Title: Copper transport protein ATOX1 (ATOX1), Homo sapiens (entries 1 to 267 of 801)

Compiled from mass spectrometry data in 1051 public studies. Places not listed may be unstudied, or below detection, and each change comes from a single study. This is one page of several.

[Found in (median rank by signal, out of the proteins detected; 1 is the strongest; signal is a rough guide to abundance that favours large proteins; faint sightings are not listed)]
• HMEC-1 cells — #69 of 3300 (1 study)
• 2-cell embryo — #170 of 6100 (1 study)
• germinal vesicle oocytes — #180 of 6000 (1 study)
• SK-MEL-239 cells — #180 of 4700 (1 study)
• SK-MEL-2 cells — #230 of 6600 (1 study)
• BT40 cells — #220 of 4600 (1 study)
• K029A cells — #270 of 6600 (1 study)
• neurons — #280 of 5800 (1 study)
• SK-BR-3 cells — #280 of 5600 (3 studies, 75 to 3700)
• A375R cells — #280 of 5600 (1 study)
• telencephalic organoids — #300 of 5900 (1 study)
• WM989-A6-G3 cells — #69 of 280 (1 study)
• colon cancer cells — #350 of 6100 (1 study)
• pancreatic cancer cells — #360 of 6300 (1 study)
• AMO-1 cells — #290 of 3900 (2 studies, 200 to 380)
• lung microvascular endothelial cells — #310 of 4600 (1 study)
• iPSC-derived dopaminergic neurons — #430 of 8800 (1 study)
• skin organoid epidermis — #410 of 7100 (1 study)
• double-positive cells — #370 of 5800 (1 study)
• OV81.2 cells — #430 of 7200 (1 study)
• blastocyst — #400 of 5800 (1 study)
• monocyte-derived mature dendritic cells — #330 of 3900 (1 study)
• VL-17A cells — #430 of 6100 (1 study)
• microglia — #480 of 7200 (1 study)
• SK-N-BE(2)-C cells — #390 of 4700 (1 study)
• SU-DIPGXIII cells — #300 of 2600 (1 study)
• lentoid bodies — #550 of 8700 (1 study)
• pancreatic cancer cell lines — #350 of 3500 (1 study)
• MFM223 and MDA-MB-231 cells — #510 of 6900 (1 study)
• mature monocyte-derived dendritic cells — #390 of 3800 (1 study)
• PANC-1 and stellate cell co-culture — #300 of 2200 (1 study)
• SW1990 cells — #540 of 7000 (1 study)
• hESC-derived organoids — #600 of 7200 (1 study)
• HCC1937 cells — #450 of 4100 (1 study)
• iPSC-derived midbrain dopaminergic neurons — #580 of 6800 (2 studies, 450 to 710)
• tumor interstitial fluid — #340 of 2200 (1 study)
• SK-OV-3 cells — #380 of 2800 (4 studies, 270 to 1500)
• monocyte-derived mature dendritic cells (Homo sapiens with Human alphaherpesvirus 2) — #450 of 3900 (1 study)
• SK-MEL-147 cells — #660 of 8000 (1 study)
• mature monocyte-derived dendritic cells (Homo sapiens with human herpesvirus 2) — #460 of 3800 (1 study)
• HEK293T cells (Homo sapiens with Severe acute respiratory syndrome coronavirus 2) — #540 of 5200 (1 study)
• monocyte-derived mature dendritic cells (Homo sapiens with Human alphaherpesvirus 1) — #470 of 3900 (1 study)
• pancreatic stellate cells — #240 of 1000 (1 study)
• H1299 cells — #650 of 7300 (3 studies, 590 to 1200)
• circulating osteoprogenitor cells — #420 of 2900 (1 study)
• mobilized peripheral blood CD34+ cells — #730 of 8300 (1 study)
• LGG275 astrocytoma cells — #580 of 5300 (1 study)
• leukemic stem/progenitor cells — #710 of 7800 (1 study)
• BLM cells — #710 of 7700 (1 study)
• low-grade serous ovarian carcinoma cell lines — #610 of 5500 (1 study)
• kidney organoids — #510 of 3800 (2 studies, 420 to 610)
• mature monocyte-derived dendritic cells (Homo sapiens with human herpesvirus 1) — #520 of 3800 (1 study)
• RC-K8 cells — #760 of 7800 (1 study)
• OMM2.5 cells — #500 of 3400 (1 study)
• kidney perfusate — #160 of 310 (1 study)
• Hs68 cells — #300 of 1200 (1 study)
• GAMG cells — #740 of 7000 (2 studies, 400 to 1100)
• lymphoma cell lines — #890 of 9100 (1 study)
• BT-20 cells — #590 of 4000 (1 study)
• iPSC-derived macrophages — #680 of 5300 (3 studies, 570 to 1900)
• HBEC3-KT cells — #660 of 4600 (1 study)
• A375 cells — #740 of 5800 (15 studies, middle half 470 to 1200)
• MD55A3 cells — #860 of 7700 (1 study)
• RPMI-8226 cells — #680 of 4900 (3 studies, 510 to 1800)
• cholangiocytes — #850 of 7500 (1 study)
• T2 cells — #680 of 4700 (1 study)
• cardiac endothelial cells — #910 of 8400 (1 study)
• QH cells — #600 of 3500 (1 study)
• jejunal enterocytes — #800 of 6200 (1 study)
• WM239A cells — #870 of 7200 (1 study)
• ACHN cells — #610 of 3400 (1 study)
• synovial fibroblasts — #660 of 4100 (2 studies, 420 to 910)
• A549-ACE2 cells (Homo sapiens with Severe acute respiratory syndrome-related coronavirus) — #790 of 5700 (1 study)
• KURAMOCHI cells — #750 of 5100 (1 study)
• Panc-1 cells — #810 of 5900 (7 studies, 290 to 3300)
• head and neck squamous cell carcinoma tumor — #1000 of 9200 (1 study)
• H1975 cells — #590 of 3000 (1 study)
• endothelial colony forming cells — #980 of 8300 (1 study)
• myoblasts (Homo sapiens with Zika virus) — #620 of 3300 (1 study)
• H1792 cells — #580 of 2900 (1 study)
• kidney endothelial cells — #1000 of 8500 (1 study)
• mesenchymal stem cells — #880 of 6300 (3 studies, 620 to 2400)
• lung endothelial cells — #1000 of 8500 (1 study)
• IMR-90 cells — #970 of 7500 (1 study)
• meibomian gland carcinoma cells — #700 of 3800 (1 study)
• KGN cells — #740 of 4100 (3 studies, 580 to 1100)
• blood outgrowth endothelial cells — #1100 of 8300 (1 study)
• HFF-1 cells — #860 of 5400 (3 studies, 780 to 2300)
• JHOC-5 cells — #990 of 6900 (2 studies, 830 to 1100)
• LP-1 cells — #1100 of 8100 (1 study)
• H441 cells — #1100 of 7700 (2 studies, 970 to 1100)
• U-87 MG cells — #1000 of 7400 (3 studies, 700 to 1300)
• liver endothelial cells — #1100 of 8400 (1 study)
• bone marrow mesenchymal stromal cells — #920 of 5800 (1 study)
• SNU-387 cells — #970 of 6300 (2 studies, 770 to 1200)
• iPSC-derived retinal pigment epithelium — #1100 of 7600 (1 study)
• intestine — #570 of 2200 (1 study)
• sonicate fluid — #390 of 1000 (1 study)
• WM-266-4 cells — #620 of 2500 (1 study)
• SeAx cells — #730 of 3500 (1 study)
• myoblasts — #640 of 2700 (2 studies, 600 to 690)
• peripheral blood leukocytes — #790 of 4100 (1 study)
• skin-derived mast cells — #800 of 4100 (1 study)
• brain endothelial cells — #1200 of 8500 (1 study)
• MM.1S cells — #960 of 5600 (8 studies, middle half 630 to 1800)
• melanoma tumor — #670 of 2700 (1 study)
• HUVEC-CS cells — #1000 of 5900 (1 study)
• BeWo b30 cells — #820 of 4000 (1 study)
• SiHa cells (Homo sapiens with Human papillomavirus type 16) — #820 of 3900 (1 study)
• medulla oblongata — #710 of 2900 (1 study)
• Hs 766T cells — #640 of 2400 (2 studies, 540 to 750)
• menstrual blood-derived mesenchymal stem cells — #480 of 1300 (1 study)
• ECRF24 cells — #770 of 3300 (1 study)
• triple-negative breast cancer cells — #640 of 2300 (1 study)
• neural progenitor cells — #1100 of 6500 (4 studies, 460 to 1600)
• epidermis of skin equivalent — #820 of 3700 (1 study)
• lung — #1000 of 5800 (5 studies, 1000 to 2700)
• RCC4 cells — #1100 of 6300 (1 study)
• HMy2.C1R cells — #1200 of 7700 (1 study)
• Ramos cells — #1100 of 6600 (3 studies, 870 to 1700)
• hTERT RPE-1 cells — #1200 of 7100 (3 studies, 590 to 3100)
• organotypic epidermis — #1100 of 6700 (1 study)
• DKFZ-BT40 cells — #1100 of 5600 (1 study)
• HepaRG cells — #660 of 2200 (2 studies, 530 to 800)
• LNCaP AI cells — #1200 of 6700 (1 study)
• OPM-2 cells — #1300 of 8100 (1 study)
• PL45 cells — #710 of 2500 (1 study)
• femoral artery — #860 of 3600 (1 study)
• dorsolateral prefrontal cortex — #760 of 2800 (1 study)
• U2OS cells — #1200 of 6400 (15 studies, middle half 940 to 1600)
• 451Lu cells — #910 of 4000 (1 study)
• THP-1 cells (Homo sapiens with Mycobacterium marinum) — #800 of 3100 (1 study)
• hippocampus — #930 of 4100 (3 studies, 920 to 1000)
• RPTEC/TERT1 cells — #750 of 2700 (1 study)
• frontal lobe — #790 of 3000 (1 study)
• NCI-H1975 cells — #1300 of 7900 (1 study)
• pancreatic tumor — #1300 of 7600 (3 studies, 960 to 1900)
• PLB-985 cells — #1100 of 5900 (1 study)
• Caki-2 cells — #840 of 3300 (1 study)
• aortic smooth muscle cells — #1100 of 5300 (1 study)
• aortic endothelial cells — #1200 of 6100 (2 studies, 1100 to 1200)
• LN-229 cells — #490 of 1100 (1 study)
• COR-L24 cells — #1400 of 8500 (1 study)
• pancreatic neuroendocrine neoplasm — #1300 of 7000 (1 study)
• monocyte-derived macrophages — #1100 of 5700 (7 studies, 380 to 2400)
• A549-ACE2 cells (Homo sapiens with Severe acute respiratory syndrome coronavirus 2) — #1100 of 5400 (2 studies, 740 to 1500)
• Caki-1 cells — #730 of 2300 (2 studies, 660 to 790)
• BT-474 cells — #1400 of 8000 (2 studies, 1200 to 1500)
• HFF-1 cells (Homo sapiens with Monkeypox virus) — #840 of 3000 (1 study)
• coronary artery smooth muscle cells — #910 of 3600 (2 studies, 790 to 1000)
• hepatocyte spheroids — #860 of 3200 (3 studies, 580 to 1300)
• SK-MEL-28 cells — #1300 of 7000 (2 studies, 490 to 2100)
• jejunal mucosa — #1200 of 6400 (1 study)
• A549 cells (Homo sapiens with Severe acute respiratory syndrome coronavirus 2) — #1100 of 4500 (3 studies, 1100 to 2400)
• SKOV3-IP1 cells — #1300 of 6300 (1 study)
• A549-ACE2 cells — #1200 of 5400 (2 studies, 890 to 1500)
• umbilical vein endothelial cells — #1000 of 4100 (6 studies, 780 to 1800)
• NLF cells — #960 of 3600 (1 study)
• A431 cells — #1300 of 6200 (4 studies, 700 to 3500)
• embryoid bodies — #1100 of 4700 (1 study)
• Caco-2 cells — #1100 of 4500 (7 studies, 380 to 3000)
• HPAF-II cells — #850 of 2700 (3 studies, 840 to 2200)
• SH-SY5Y cells — #1400 of 7300 (14 studies, middle half 1100 to 2000)
• MEL202 R625G-DEG cells — #1400 of 7900 (1 study)
• dermal fibroblasts — #1200 of 5700 (8 studies, middle half 750 to 1700)
• A2780 cells — #1300 of 6100 (4 studies, 970 to 1700)
• iPSC-derived myoblasts — #1200 of 5700 (1 study)
• MCF-7 cells — #1200 of 5200 (26 studies, middle half 840 to 2200)
• subcutaneous adipose tissue — #990 of 3600 (2 studies, 730 to 1200)
• monocytes — #970 of 3400 (2 studies, 900 to 1000)
• ES-2 cells — #1200 of 4800 (1 study)
• Huh7 xenograft tumor (Homo sapiens with Mus musculus) — #1100 of 4400 (1 study)
• HK-2 cells (Homo sapiens with Severe acute respiratory syndrome coronavirus 2) — #1100 of 4300 (1 study)
• NCI-H1650 cells — #970 of 3300 (1 study)
• MDA-MB-415 cells — #1100 of 4000 (1 study)
• DLD-1 cells — #1100 of 4200 (6 studies, 520 to 2000)
• LPS141 cells — #1400 of 6600 (1 study)
• SNU-C5 cells (Homo sapiens with Escherichia coli) — #1600 of 9100 (1 study)
• bronchial epithelial cells (Homo sapiens with Severe acute respiratory syndrome-related coronavirus) — #1300 of 5400 (1 study)
• QBI-293 cells — #1400 of 7000 (1 study)
• MEG-01 cells — #1500 of 7300 (2 studies, 1400 to 1500)
• differentiated SH-SY5Y cells — #630 of 1300 (1 study)
• pericytes (Homo sapiens with Severe acute respiratory syndrome coronavirus 2) — #1400 of 6500 (1 study)
• PC-3 cells — #1400 of 6600 (8 studies, middle half 1100 to 1900)
• MelJuSo cells — #1200 of 5000 (2 studies, 320 to 2100)
• OCI-AML3 cells — #1100 of 4300 (3 studies, 800 to 1300)
• EBC-1 cells — #1200 of 5000 (2 studies, 920 to 1500)
• H226 cells — #970 of 3100 (1 study)
• cancer-associated fibroblasts — #1400 of 6700 (2 studies, 1200 to 1600)
• macrophages — #1100 of 3900 (1 study)
• OVSAHO cells — #1200 of 5000 (1 study)
• H460 cells — #1200 of 4800 (2 studies, 1000 to 1400)
• OCI-AML2 cells — #1300 of 5200 (2 studies, 1100 to 1500)
• glioblastoma cells — #1200 of 5000 (6 studies, 900 to 3900)
• bone marrow mesenchymal progenitor cells — #1000 of 3500 (1 study)
• dental pulp stem cells — #1200 of 4400 (1 study)
• CCRF-CEM cells — #1100 of 3600 (1 study)
• AC16 cells (Homo sapiens with Severe acute respiratory syndrome coronavirus 2) — #1200 of 4400 (1 study)
• SK-N-SH cells (Homo sapiens with Severe acute respiratory syndrome coronavirus 2) — #1200 of 4600 (1 study)
• T47D cells — #1100 of 3700 (6 studies, 350 to 2000)
• MCF10A cells — #1200 of 4900 (8 studies, middle half 860 to 2400)
• bronchial epithelial cells — #1300 of 5500 (1 study)
• SUM159PT cells — #1400 of 6000 (4 studies, 280 to 1900)
• LX-2 cells — #1500 of 7300 (2 studies, 1000 to 2000)
• BJ-5ta cells — #1400 of 6400 (1 study)
• OCI-AML5 cells — #1400 of 5900 (1 study)
• visceral adipose tissue — #710 of 1600 (1 study)
• SUP-T1 cells — #930 of 2700 (2 studies, 620 to 1200)
• Panc 10.05 cells — #1300 of 5500 (1 study)
• HEK293T cells — #1300 of 5400 (40 studies, middle half 970 to 2400)
• RKO cells — #1500 of 6500 (6 studies, 810 to 3600)
• infrarenal aorta — #880 of 2300 (1 study)
• monocyte-derived dendritic cells — #840 of 2100 (1 study)
• MAST109 cells — #1700 of 8700 (1 study)
• colorectal cancer organoids — #1400 of 6200 (3 studies, 1200 to 2700)
• left atrium — #1300 of 5300 (1 study)
• dermal interstitial fluid — #660 of 1300 (1 study)
• neural retina — #520 of 810 (1 study)
• bronchial epithelial cells (Homo sapiens with Severe acute respiratory syndrome coronavirus 2) — #1300 of 5400 (1 study)
• amniotic fluid cells — #770 of 1800 (3 studies, 640 to 1100)
• jejunal enteroids — #1500 of 6700 (1 study)
• Jurkat cells — #1500 of 6200 (17 studies, middle half 1200 to 2000)
• SD-1 cells — #1400 of 5700 (1 study)
• Merkel cell carcinoma xenograft tumor (Homo sapiens with Mus musculus) — #1900 of 11000 (1 study)
• A1847 cells — #1200 of 4400 (1 study)
• paraganglioma — #1100 of 3500 (1 study)
• memory T cells — #1400 of 5500 (1 study)
• OV231 cells — #1600 of 7200 (1 study)
• Capan-2 cells — #920 of 2400 (3 studies, 770 to 1900)
• UM-UC-3 cells — #1400 of 5200 (1 study)
• H1688 cells — #880 of 2200 (1 study)
• tear fluid — #1100 of 3100 (4 studies, 450 to 1700)
• SW480 and SW620 cells — #1200 of 3700 (1 study)
• SW48 cells — #1100 of 3400 (1 study)
• SNU-423 cells — #1600 of 6600 (1 study)
• mammary xenograft tumor (Homo sapiens with Mus musculus) — #1700 of 8100 (1 study)
• AC16 cells — #1500 of 6500 (2 studies, 1300 to 1800)
• thyroid — #840 of 1900 (1 study)
• HGEK-16 gingival keratinocytes (Homo sapiens with Aggregatibacter actinomycetemcomitans) — #1100 of 3300 (1 study)
• HFFF2 cells (Homo sapiens with Human betaherpesvirus 5) — #1600 of 6800 (1 study)
• MDA-MB-436 cells — #790 of 1600 (1 study)
• HaCaT cells — #1400 of 4900 (6 studies, 580 to 2700)
• oocytes — #850 of 1900 (1 study)
• HT-29 cells — #1800 of 8300 (4 studies, 1200 to 2600)
• SKM-1 cells — #1500 of 6000 (1 study)
• MV4-11 cells — #1600 of 6300 (6 studies, 720 to 2000)
• thyroid gland — #1000 of 2700 (2 studies, 680 to 1300)
• NB4 cells — #1400 of 4900 (2 studies, 950 to 1800)
• SNU-C5 cells — #1700 of 8000 (1 study)
• high-grade glioma — #1200 of 3500 (2 studies, 750 to 1600)
• HGEK-16 gingival keratinocytes (Homo sapiens with Aggregatibacter aphrophilus with Aggregatibacter actinomycetemcomitans) — #1100 of 3300 (1 study)
• A-498 cells — #1400 of 5300 (2 studies, 520 to 2400)
• bone marrow plasma cells — #1400 of 4900 (2 studies, 230 to 2500)
• ocular surface — #790 of 1600 (1 study)
• prostate cancer cells — #1900 of 9600 (1 study)
• aortic valve — #1200 of 3800 (1 study)
• BT-549 cells — #1700 of 7000 (3 studies, 940 to 1700)
• HGEK-16 gingival keratinocytes — #1100 of 3100 (1 study)
• tear fluid and conjunctival cells — #660 of 1100 (1 study)
• skin fibroblasts — #1300 of 4400 (7 studies, 480 to 2100)
• KCNR cells — #1900 of 8700 (1 study)
• HFFF2 cells — #1600 of 6700 (1 study)
• BE(2)-C cells — #1500 of 5400 (2 studies, 950 to 2000)
• THP-1 cells — #1500 of 6000 (11 studies, middle half 1100 to 1800)
• SIG-M5 cells — #1500 of 5800 (1 study)
• left ventricle — #1400 of 5000 (5 studies, 900 to 2600)
• HGEK-16 gingival keratinocytes (Homo sapiens with Aggregatibacter aphrophilus) — #1200 of 3300 (1 study)